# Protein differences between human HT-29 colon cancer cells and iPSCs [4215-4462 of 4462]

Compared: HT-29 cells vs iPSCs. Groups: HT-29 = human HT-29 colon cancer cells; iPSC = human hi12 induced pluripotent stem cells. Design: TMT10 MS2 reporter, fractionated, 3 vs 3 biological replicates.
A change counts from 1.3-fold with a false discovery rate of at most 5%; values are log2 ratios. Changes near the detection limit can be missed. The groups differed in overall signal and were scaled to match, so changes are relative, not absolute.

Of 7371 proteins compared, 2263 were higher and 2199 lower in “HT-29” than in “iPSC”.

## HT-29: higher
U2 small nuclear ribonucleoprotein A' (SNRPA1) [P09661]: +0.4, 3/3 agree; Transcriptional adapter 3 (TADA3) [O75528]: +0.4, 3/3 agree; ETS-related transcription factor Elf-2 (ELF2) [Q15723]: +0.4, 3/3 agree; Myosin light chain kinase, smooth muscle (MYLK) [Q15746]: +0.4, 3/3 agree; Large ribosomal subunit protein uL24m (MRPL24) [Q96A35]: +0.4, 3/3 agree; Uncharacterized protein C11orf98 (C11orf98) [E9PRG8]: +0.4, 3/3 agree; Dual specificity protein phosphatase 12 (DUSP12) [Q9UNI6]: +0.4, 3/3 agree; Pleckstrin homology-like domain family A member 1 (PHLDA1) [Q8WV24]: +0.4, 3/3 agree; Armadillo repeat-containing X-linked protein 5 (ARMCX5) [Q6P1M9]: +0.4, 3/3 agree; Mitochondrial transcription rescue factor 1 (MTRES1) [Q9P0P8]: +0.4, 3/3 agree; Polyhomeotic-like protein 2 (PHC2) [Q8IXK0]: +0.4, 3/3 agree; Zinc finger matrin-type protein 2 (ZMAT2) [Q96NC0]: +0.4, 3/3 agree; Protein disulfide-isomerase A6 (PDIA6) [Q15084]: +0.4, 3/3 agree; Methyltransferase HEMK2 (HEMK2) [Q9Y5N5]: +0.4, 3/3 agree; Large ribosomal subunit protein eL29 (RPL29) [P47914]: +0.4, 3/3 agree; Pleckstrin homology-like domain family B member 1 (PHLDB1) [Q86UU1]: +0.4, 3/3 agree; Trafficking protein particle complex subunit 2-like protein (TRAPPC2L) [Q9UL33]: +0.4, 3/3 agree; Protein dpy-30 homolog (DPY30) [Q9C005]: +0.4, 3/3 agree.
Disks large homolog 1 (DLG1) [Q12959]: +0.4, 3/3 agree; Ubiquitin carboxyl-terminal hydrolase BAP1 (BAP1) [Q92560]: +0.4, 3/3 agree; Kinetochore-associated protein DSN1 homolog (DSN1) [Q9H410]: +0.4, 3/3 agree; Sarcolemmal membrane-associated protein (SLMAP) [Q14BN4]: +0.4, 3/3 agree; Etoposide-induced protein 2.4 homolog (EI24) [O14681]: +0.4, 3/3 agree; Uncharacterized protein C19orf47 (C19orf47) [Q8N9M1]: +0.4, 3/3 agree; tRNA-dihydrouridine(47) synthase [NAD(P)(+)]-like (DUS3L) [Q96G46]: +0.4, 3/3 agree; Phosphatidylinositol N-acetylglucosaminyltransferase subunit A (PIGA) [P37287]: +0.4, 3/3 agree; Protein DPCD (DPCD) [Q9BVM2]: +0.4, 3/3 agree; Elongation factor 1-delta (EEF1D) [E9PRY8]: +0.4, 3/3 agree; Deubiquitinase OTUD6B (OTUD6B) [Q8N6M0]: +0.4, 3/3 agree; Succinate dehydrogenase [ubiquinone] iron-sulfur subunit, mitochondrial (SDHB) [P21912]: +0.4, 3/3 agree; Uncharacterized protein NKAPD1 (NKAPD1) [Q6ZUT1]: +0.4, 3/3 agree; Zinc finger CCHC domain-containing protein 8 (ZCCHC8) [Q6NZY4]: +0.4, 3/3 agree; Cyclic GMP-AMP synthase (CGAS) [Q8N884]: +0.4, 3/3 agree; Thioredoxin domain-containing protein 5 (TXNDC5) [Q8NBS9]: +0.4, 3/3 agree; Kinesin-like protein KIF1C (KIF1C) [O43896]: +0.4, 3/3 agree; Sorting nexin-1 (SNX1) [Q13596]: +0.4, 3/3 agree.
Male-specific lethal 1 homolog (MSL1) [Q68DK7]: +0.4, 3/3 agree; Nibrin (NBN) [O60934]: +0.4, 3/3 agree; tRNA (adenine(58)-N(1))-methyltransferase non-catalytic subunit TRM6 (TRMT6) [Q9UJA5]: +0.4, 3/3 agree; Transmembrane protein 41B (TMEM41B) [Q5BJD5]: +0.4, 3/3 agree; Glycerol-3-phosphate dehydrogenase, mitochondrial (GPD2) [P43304]: +0.4, 3/3 agree; Multifunctional methyltransferase subunit TRM112-like protein (TRMT112) [Q9UI30]: +0.4, 3/3 agree; Growth factor receptor-bound protein 2 (GRB2) [P62993]: +0.4, 3/3 agree; Protein FAM8A1 (FAM8A1) [Q9UBU6]: +0.4, 3/3 agree; F-box only protein 3 (FBXO3) [Q9UK99]: +0.4, 3/3 agree; Adenylyl cyclase-associated protein 1 (CAP1) [Q01518]: +0.4, 3/3 agree; ETS domain-containing transcription factor ERF (ERF) [P50548]: +0.4, 3/3 agree; Ubiquitin carboxyl-terminal hydrolase 16 (USP16) [Q9Y5T5]: +0.4, 3/3 agree; F-box/LRR-repeat protein 20 (FBXL20) [Q96IG2]: +0.4, 3/3 agree; BET1-like protein (BET1L) [Q9NYM9]: +0.4, 3/3 agree; MYG1 exonuclease (MYG1) [Q9HB07]: +0.4, 3/3 agree; WD repeat-containing protein 1 (WDR1) [O75083]: +0.4, 3/3 agree; DAZ-associated protein 1 (DAZAP1) [Q96EP5]: +0.4, 3/3 agree; Pyrroline-5-carboxylate reductase 1, mitochondrial (PYCR1) [P32322]: +0.4, 3/3 agree.
Centrosomal protein of 72 kDa (CEP72) [Q9P209]: +0.4, 3/3 agree; BH3-interacting domain death agonist (BID) [P55957]: +0.4, 3/3 agree; 40S small subunit processome assembly factor 1 (FSAF1) [Q8NDD1]: +0.4, 3/3 agree; Actin filament-associated protein 1-like 2 (AFAP1L2) [Q8N4X5]: +0.4, 3/3 agree; Pyrroline-5-carboxylate reductase 3 (PYCR3) [Q53H96]: +0.4, 3/3 agree; Beta-glucuronidase (GUSB) [P08236]: +0.4, 3/3 agree; Alpha-taxilin (TXLNA) [P40222]: +0.4, 3/3 agree; A-kinase anchor protein 1, mitochondrial (AKAP1) [Q92667]: +0.4, 3/3 agree; Histone deacetylase 1 (HDAC1) [Q13547]: +0.4, 3/3 agree; Gem-associated protein 7 (GEMIN7) [Q9H840]: +0.4, 3/3 agree; Vacuolar protein-sorting-associated protein 25 (VPS25) [Q9BRG1]: +0.4, 3/3 agree; RNA-binding protein Raly (RALY) [Q9UKM9]: +0.4, 3/3 agree; Serine-threonine kinase receptor-associated protein (STRAP) [Q9Y3F4]: +0.4, 3/3 agree; G protein pathway suppressor 2 (GPS2) [Q13227]: +0.4, 3/3 agree; Secretory carrier-associated membrane protein 2 (SCAMP2) [O15127]: +0.4, 3/3 agree; Zinc finger CCCH domain-containing protein 11A (ZC3H11A) [O75152]: +0.4, 3/3 agree; FAS-associated factor 2 (FAF2) [Q96CS3]: +0.4, 3/3 agree; Phosphatidylcholine transfer protein (PCTP) [Q9UKL6]: +0.4, 3/3 agree.
Outer kinetochore KNL1 complex subunit ZWINT (ZWINT) [O95229]: +0.4, 3/3 agree; Caprin-1 (CAPRIN1) [Q14444]: +0.4, 3/3 agree; Glutamine--fructose-6-phosphate aminotransferase [isomerizing] 1 (GFPT1) [Q06210]: +0.4, 3/3 agree; Phosphopantothenate--cysteine ligase (PPCS) [Q9HAB8]: +0.4, 3/3 agree; Carbonyl reductase [NADPH] 1 (CBR1) [P16152]: +0.4, 3/3 agree; Large ribosomal subunit protein bL20m (MRPL20) [Q9BYC9]: +0.4, 3/3 agree; NADH dehydrogenase [ubiquinone] 1 alpha subcomplex subunit 5 (NDUFA5) [Q16718]: +0.4, 3/3 agree; Cullin-4A (CUL4A) [Q13619]: +0.4, 3/3 agree; Serine/threonine-protein kinase Nek3 (NEK3) [P51956]: +0.4, 3/3 agree; GH3 domain-containing protein (GHDC) [Q8N2G8]: +0.4, 3/3 agree; Retinoblastoma-like protein 1 (RBL1) [P28749]: +0.4, 3/3 agree; Protein TASOR 2 (TASOR2) [Q5VWN6]: +0.4, 3/3 agree; Prohibitin 1 (PHB1) [P35232]: +0.4, 3/3 agree; Serine/threonine-protein phosphatase 6 regulatory subunit 2 (PPP6R2) [O75170]: +0.4, 3/3 agree; R3H domain-containing protein 2 (R3HDM2) [Q9Y2K5]: +0.4, 3/3 agree; Queuine tRNA-ribosyltransferase accessory subunit 2 (QTRT2) [Q9H974]: +0.4, 3/3 agree; Ribosome maturation protein SBDS (SBDS) [Q9Y3A5]: +0.4, 3/3 agree; Ubiquitin carboxyl-terminal hydrolase 47 (USP47) [Q96K76]: +0.4, 3/3 agree.
Kinesin light chain 2 (KLC2) [Q9H0B6]: +0.4, 3/3 agree; Autophagy-related protein 9A (ATG9A) [Q7Z3C6]: +0.4, 3/3 agree; E3 ubiquitin-protein ligase makorin-1 (MKRN1) [Q9UHC7]: +0.4, 3/3 agree; Ras-related protein Rap-1b (RAP1B/RAP1BL) [P61224]: +0.4, 3/3 agree; Cytoplasmic FMR1-interacting protein 1 (CYFIP1) [Q7L576]: +0.4, 3/3 agree; Pseudouridylate synthase RPUSD4, mitochondrial (RPUSD4) [Q96CM3]: +0.4, 3/3 agree; RAC-beta serine/threonine-protein kinase (AKT2) [P31751]: +0.4, 3/3 agree; PSME3-interacting protein (PSME3IP1) [Q9GZU8]: +0.4, 3/3 agree; Large ribosomal subunit protein mL66 (MRPS18A) [Q9NVS2]: +0.4, 3/3 agree; Kelch-like protein 42 (KLHL42) [Q9P2K6]: +0.4, 3/3 agree; Translocation protein SEC62 (SEC62) [Q99442]: +0.4, 3/3 agree; U3 small nucleolar RNA-interacting protein 2 (RRP9) [O43818]: +0.4, 3/3 agree; Sorting nexin-7 (SNX7) [Q9UNH6]: +0.4, 3/3 agree; Cytochrome c oxidase subunit 4 isoform 1, mitochondrial (COX4I1) [P13073]: +0.4, 3/3 agree; Centrosomal protein of 76 kDa (CEP76) [Q8TAP6]: +0.4, 3/3 agree; Centrosomal protein kizuna (KIZ) [Q2M2Z5]: +0.4, 3/3 agree; Serine/threonine-protein phosphatase PGAM5, mitochondrial (PGAM5) [Q96HS1]: +0.4, 3/3 agree; Nuclear envelope pore membrane protein POM 121 (POM121) [Q96HA1]: +0.4, 3/3 agree.
Tryptophan--tRNA ligase, mitochondrial (WARS2) [Q9UGM6]: +0.4, 3/3 agree; Chaperone Ric-8A (RIC8A) [Q9NPQ8]: +0.4, 3/3 agree; Ras-related protein Rab-22A (RAB22A) [Q9UL26]: +0.4, 3/3 agree; DNA-directed RNA polymerases I and III subunit RPAC2 (POLR1D) [P0DPB6]: +0.4, 3/3 agree; Programmed cell death protein 10 (PDCD10) [Q9BUL8]: +0.4, 3/3 agree; BTB/POZ domain-containing protein KCTD9 (KCTD9) [Q7L273]: +0.4, 3/3 agree; mRNA (2'-O-methyladenosine-N(6)-)-methyltransferase (PCIF1) [Q9H4Z3]: +0.4, 3/3 agree; Histone acetyltransferase KAT2A (KAT2A) [Q92830]: +0.4, 3/3 agree; WASH complex subunit 2C (WASHC2C) [Q9Y4E1]: +0.4, 3/3 agree; Conserved oligomeric Golgi complex subunit 4 (COG4) [Q9H9E3]: +0.4, 3/3 agree; Pre-mRNA-splicing factor SYF2 (SYF2) [O95926]: +0.4, 3/3 agree; Double-strand-break repair protein rad21 homolog (RAD21) [O60216]: +0.4, 3/3 agree; S-adenosylhomocysteine hydrolase-like protein 1 (AHCYL1) [O43865]: +0.4, 3/3 agree; Splicing factor Cactin (CACTIN) [Q8WUQ7]: +0.4, 3/3 agree; FK506-binding protein 15 (FKBP15) [Q5T1M5]: +0.4, 3/3 agree; Outer mitochondrial transmembrane helix translocase (ATAD1) [Q8NBU5]: +0.4, 3/3 agree; Kinesin-like protein KIF13B (KIF13B) [Q9NQT8]: +0.4, 3/3 agree; Vesicular integral-membrane protein VIP36 (LMAN2) [Q12907]: +0.4, 3/3 agree.
Gamma-tubulin complex component 2 (TUBGCP2) [Q9BSJ2]: +0.4, 3/3 agree; SLIT-ROBO Rho GTPase-activating protein 2 (SRGAP2/SRGAP2B) [O75044]: +0.4, 3/3 agree; Septin-7 (SEPTIN7) [Q16181]: +0.4, 3/3 agree; Vacuolar protein sorting-associated protein 16 homolog (VPS16) [Q9H269]: +0.4, 3/3 agree; Ribonucleoprotein PTB-binding 2 (RAVER2) [Q9HCJ3]: +0.4, 3/3 agree; U4/U6 small nuclear ribonucleoprotein Prp31 (PRPF31) [Q8WWY3]: +0.4, 3/3 agree; Nucleoporin p58/p45 (NUP58) [Q9BVL2]: +0.4, 3/3 agree; F-BAR domain only protein 2 (FCHO2) [Q0JRZ9]: +0.4, 3/3 agree; RNA/RNP complex-1-interacting phosphatase (DUSP11) [O75319]: +0.4, 3/3 agree; Transcription factor Sp2 (SP2) [Q02086]: +0.4, 3/3 agree; G/T mismatch-specific thymine DNA glycosylase (TDG) [Q13569]: +0.4, 3/3 agree; BAG family molecular chaperone regulator 3 (BAG3) [O95817]: +0.4, 3/3 agree; MKI67 FHA domain-interacting nucleolar phosphoprotein (NIFK) [Q9BYG3]: +0.4, 3/3 agree; Target of EGR1 protein 1 (TOE1) [Q96GM8]: +0.4, 3/3 agree; UPF0598 protein C8orf82 (C8orf82) [Q6P1X6]: +0.4, 3/3 agree; Leucine-rich PPR motif-containing protein, mitochondrial (LRPPRC) [P42704]: +0.4, 3/3 agree; AP-1 complex subunit mu-1 (AP1M1) [Q9BXS5]: +0.4, 3/3 agree; F-box/LRR-repeat protein 18 (FBXL18) [Q96ME1]: +0.4, 3/3 agree.
GDP-fucose protein O-fucosyltransferase 1 (POFUT1) [Q9H488]: +0.4, 3/3 agree; E3 ubiquitin-protein ligase TRIM41 (TRIM41) [Q8WV44]: +0.4, 3/3 agree; FLYWCH family member 2 (FLYWCH2) [Q96CP2]: +0.4, 3/3 agree; WAS/WASL-interacting protein family member 2 (WIPF2) [Q8TF74]: +0.4, 3/3 agree; Inositol-trisphosphate 3-kinase A (ITPKA) [P23677]: +0.4, 3/3 agree; Succinate dehydrogenase assembly factor 3, mitochondrial (SDHAF3) [Q9NRP4]: +0.4, 3/3 agree; E3 ubiquitin-protein ligase RNF169 (RNF169) [Q8NCN4]: +0.4, 3/3 agree; Transformer-2 protein homolog alpha (TRA2A) [Q13595]: +0.4, 3/3 agree; Phosphoribosyltransferase domain-containing protein 1 (PRTFDC1) [Q9NRG1]: +0.4, 3/3 agree; Pterin-4-alpha-carbinolamine dehydratase 2 (PCBD2) [Q9H0N5]: +0.4, 3/3 agree; WW domain-binding protein 4 (WBP4) [O75554]: +0.4, 3/3 agree; Trinucleotide repeat-containing gene 6A protein (TNRC6A) [Q8NDV7]: +0.4, 3/3 agree; Splicing factor C9orf78 (C9orf78) [Q9NZ63]: +0.4, 3/3 agree; Rap1 GTPase-GDP dissociation stimulator 1 (RAP1GDS1) [P52306]: +0.4, 3/3 agree; V-type proton ATPase subunit S1 (ATP6AP1) [Q15904]: +0.4, 3/3 agree; ADP-ribosylation factor-like protein 8B (ARL8B) [Q9NVJ2]: +0.4, 3/3 agree; Serine/threonine-protein kinase PAK 1 (PAK1) [Q13153]: +0.4, 3/3 agree; La-related protein 1B (LARP1B) [Q659C4]: +0.4, 3/3 agree.
Spermidine synthase (SRM) [P19623]: +0.4, 3/3 agree.

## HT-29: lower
ATP-dependent RNA helicase DDX54 (DDX54) [Q8TDD1]: -0.4, 3/3 agree; Mastermind-like protein 1 (MAML1) [Q92585]: -0.4, 3/3 agree; Clathrin light chain A (CLTA) [P09496]: -0.4, 3/3 agree; Histone-lysine N-methyltransferase SUV39H1 (SUV39H1) [O43463]: -0.4, 3/3 agree; NLR family member X1 (NLRX1) [Q86UT6]: -0.4, 3/3 agree; Transmembrane protein 131 (TMEM131) [Q92545]: -0.4, 3/3 agree; Nuclear transcription factor Y subunit gamma (NFYC) [Q13952]: -0.4, 3/3 agree; Melanoma-associated antigen D1 (MAGED1) [Q9Y5V3]: -0.4, 3/3 agree; Mitochondrial nucleoid-associated protein 1 (MTNAP1) [Q9BSJ5]: -0.4, 3/3 agree.
Leucine-rich repeat-containing protein 14 (LRRC14) [Q15048]: -0.4, 3/3 agree; Probable E3 ubiquitin-protein ligase DTX2 (DTX2) [Q86UW9]: -0.4, 3/3 agree; Protein FAM117B (FAM117B) [Q6P1L5]: -0.4, 3/3 agree; Nuclear pore complex protein Nup133 (NUP133) [Q8WUM0]: -0.4, 3/3 agree; Neprilysin (MME) [P08473]: -0.4, 3/3 agree; Ubiquitin carboxyl-terminal hydrolase CYLD (CYLD) [Q9NQC7]: -0.4, 3/3 agree; 1-acyl-sn-glycerol-3-phosphate acyltransferase alpha (AGPAT1) [Q99943]: -0.4, 3/3 agree; Mitochondrial mRNA pseudouridine synthase RPUSD3 (RPUSD3) [Q6P087]: -0.4, 3/3 agree; Nondiscriminating glutamyl-tRNA synthetase EARS2, mitochondrial (EARS2) [Q5JPH6]: -0.4, 3/3 agree.
Calcium uptake protein 2, mitochondrial (MICU2) [Q8IYU8]: -0.4, 3/3 agree; Proteasome subunit beta type-6 (PSMB6) [P28072]: -0.4, 3/3 agree; mRNA export factor GLE1 (GLE1) [Q53GS7]: -0.4, 3/3 agree; ATP synthase F(0) complex subunit j, mitochondrial (ATP5MJ) [P56378]: -0.4, 3/3 agree; Junction-mediating and -regulatory protein (JMY) [Q8N9B5]: -0.4, 3/3 agree; Guanine nucleotide-exchange factor SEC12 (PREB) [Q9HCU5]: -0.4, 3/3 agree; NAD-capped RNA hydrolase NUDT12 (NUDT12) [Q9BQG2]: -0.4, 3/3 agree; Platelet-activating factor acetylhydrolase IB subunit beta (PAFAH1B1) [P43034]: -0.4, 3/3 agree; Polyadenylate-binding protein 4 (PABPC4) [Q13310]: -0.4, 3/3 agree.
BOS complex subunit NCLN (NCLN) [Q969V3]: -0.4, 3/3 agree; E3 ubiquitin-protein ligase TRIM37 (TRIM37) [O94972]: -0.4, 3/3 agree; Inosine-5'-monophosphate dehydrogenase 2 (IMPDH2) [P12268]: -0.4, 3/3 agree; WD repeat-containing protein 37 (WDR37) [Q9Y2I8]: -0.4, 3/3 agree; RNA-binding protein 6 (RBM6) [P78332]: -0.4, 3/3 agree; Presenilin-associated rhomboid-like protein, mitochondrial (PARL) [Q9H300]: -0.4, 3/3 agree; Calponin-2 (CNN2) [Q99439]: -0.4, 3/3 agree; General transcription factor 3C polypeptide 1 (GTF3C1) [Q12789]: -0.4, 3/3 agree; NAD-dependent protein deacylase sirtuin-5, mitochondrial (SIRT5) [Q9NXA8]: -0.4, 3/3 agree.
Protein unc-119 homolog B (UNC119B) [A6NIH7]: -0.4, 3/3 agree; TATA box-binding protein-like 1 (TBPL1) [P62380]: -0.4, 3/3 agree; AP-2 complex subunit mu (AP2M1) [Q96CW1]: -0.4, 3/3 agree; Phosphatidylinositol transfer protein beta isoform (PITPNB) [P48739]: -0.4, 3/3 agree; Striatin (STRN) [O43815]: -0.4, 3/3 agree; Glyoxalase domain-containing protein 4 (GLOD4) [Q9HC38]: -0.4, 3/3 agree; SAGA-associated factor 29 (SGF29) [Q96ES7]: -0.4, 3/3 agree; Ribosome production factor 2 homolog (RPF2) [Q9H7B2]: -0.4, 3/3 agree; RNA exonuclease 1 homolog (REXO1) [Q8N1G1]: -0.4, 3/3 agree.
ELL-associated factor 1 (EAF1) [Q96JC9]: -0.4, 3/3 agree; Protein PRRC2C (PRRC2C) [Q9Y520]: -0.4, 3/3 agree; Sec1 family domain-containing protein 1 (SCFD1) [Q8WVM8]: -0.4, 3/3 agree; Speckle targeted PIP5K1A-regulated poly(A) polymerase (TUT1) [Q9H6E5]: -0.4, 3/3 agree; DENN domain-containing protein 2B (DENND2B) [P78524]: -0.4, 3/3 agree; F-box/WD repeat-containing protein 2 (FBXW2) [Q9UKT8]: -0.4, 3/3 agree; Polynucleotide 5'-hydroxyl-kinase NOL9 (NOL9) [Q5SY16]: -0.4, 3/3 agree; EKC/KEOPS complex subunit TP53RK (TP53RK) [Q96S44]: -0.4, 3/3 agree; Carnosine N-methyltransferase (CARNMT1) [Q8N4J0]: -0.4, 3/3 agree.
Protein phosphatase 1 regulatory subunit 21 (PPP1R21) [Q6ZMI0]: -0.4, 3/3 agree; Ribosome biogenesis protein NSA2 homolog (NSA2) [O95478]: -0.4, 3/3 agree; Serine/arginine repetitive matrix protein 2 (SRRM2) [Q9UQ35]: -0.4, 3/3 agree; Baculoviral IAP repeat-containing protein 5 (BIRC5) [O15392]: -0.4, 3/3 agree; ATP synthase F(1) complex subunit alpha, mitochondrial (ATP5F1A) [P25705]: -0.4, 3/3 agree; Mitochondrial import inner membrane translocase subunit Tim21 (TIMM21) [Q9BVV7]: -0.4, 3/3 agree; Protein FRA10AC1 (FRA10AC1) [Q70Z53]: -0.4, 3/3 agree; 5-taurinomethyluridine-[tRNA] synthase subunit GTPB3, mitochondrial (GTPBP3) [Q969Y2]: -0.4, 3/3 agree; Exostosin-2 (EXT2) [Q93063]: -0.4, 3/3 agree.
Mediator of RNA polymerase II transcription subunit 6 (MED6) [O75586]: -0.4, 3/3 agree; Myotubularin-related protein 12 (MTMR12) [Q9C0I1]: -0.4, 3/3 agree; SAP30-binding protein (SAP30BP) [Q9UHR5]: -0.4, 3/3 agree; Kinesin-like protein KIF20B (KIF20B) [Q96Q89]: -0.4, 3/3 agree; Protein Wiz (WIZ) [O95785]: -0.4, 3/3 agree; Pre-mRNA-splicing regulator WTAP (WTAP) [Q15007]: -0.4, 3/3 agree; Nucleolar protein 6 (NOL6) [Q9H6R4]: -0.4, 3/3 agree; DNA-directed RNA polymerase I subunit RPA2 (POLR1B) [Q9H9Y6]: -0.4, 3/3 agree; Importin-5 (IPO5) [O00410]: -0.4, 3/3 agree.
Immunity-related GTPase family Q protein (IRGQ) [Q8WZA9]: -0.4, 3/3 agree; Large ribosomal subunit protein eL33 (RPL35A) [P18077]: -0.4, 3/3 agree; Selenoprotein N (SELENON) [Q9NZV5]: -0.4, 3/3 agree; 3'-5' RNA helicase YTHDC2 (YTHDC2) [Q9H6S0]: -0.4, 3/3 agree; Serine/threonine-protein kinase STK11 (STK11) [Q15831]: -0.4, 3/3 agree; Membrane-bound glycerophospholipid O-acyltransferase 2 (MBOAT2) [Q6ZWT7]: -0.4, 3/3 agree; Peflin (PEF1) [Q9UBV8]: -0.4, 3/3 agree; Ras-related GTP-binding protein A (RRAGA/RRAGB) [Q7L523]: -0.4, 3/3 agree; Partner and localizer of BRCA2 (PALB2) [Q86YC2]: -0.4, 3/3 agree.
Calumenin (CALU) [O43852]: -0.4, 3/3 agree; Tripartite motif-containing protein 5 (TRIM5) [Q9C035]: -0.4, 3/3 agree; AP-3 complex subunit delta-1 (AP3D1) [O14617]: -0.4, 3/3 agree; Centrosomal protein of 97 kDa (CEP97) [Q8IW35]: -0.4, 3/3 agree.